**Srr, L-serine deaminase, Drosophila melanogaster**

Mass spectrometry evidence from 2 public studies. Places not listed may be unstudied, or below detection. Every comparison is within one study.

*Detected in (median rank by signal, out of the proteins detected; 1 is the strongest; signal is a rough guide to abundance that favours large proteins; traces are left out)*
larva  rank 2800 of 5100 (2 studies, 2100 to 3400)
prepupa  rank 3700 of 6900 (1 study)

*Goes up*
fat body of third instar Drosophila melanogaster larvae; POLγ exonuclease-deficient mtDNA mutator vs tamas wild-type control: 6.2x (n=4)